== At2g46000 – At2g46000 in Arabidopsis thaliana ==

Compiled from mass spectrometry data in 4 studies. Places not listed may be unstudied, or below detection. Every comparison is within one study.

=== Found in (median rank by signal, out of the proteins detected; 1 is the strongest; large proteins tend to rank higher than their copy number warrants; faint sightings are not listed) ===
  seedling	rank 3600 of 5800 (1 study)
  whole plant	rank 6000 of 10000 (1 study)

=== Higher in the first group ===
  10 mM KNO3 vs 1 mM KNO3, in Col-0 wild type [roots of 11-day-old Arabidopsis thaliana seedlings]: 2.8x (n=4)
  nitrogen starvation vs control with nitrogen [Arabidopsis thaliana Col-0 plants]: 2x (n=4)
  nitrogen starvation vs control with nitrogen, in atg5 knockout [Arabidopsis thaliana plants]: 1.8x (n=4)
  nitrogen starvation vs control with nitrogen, in atg7 knockout [Arabidopsis thaliana plants]: 1.7x (n=4)
  nitrogen starvation vs control with nitrogen, in atg8 nine-gene mutant [Arabidopsis thaliana plants]: 1.7x (n=4)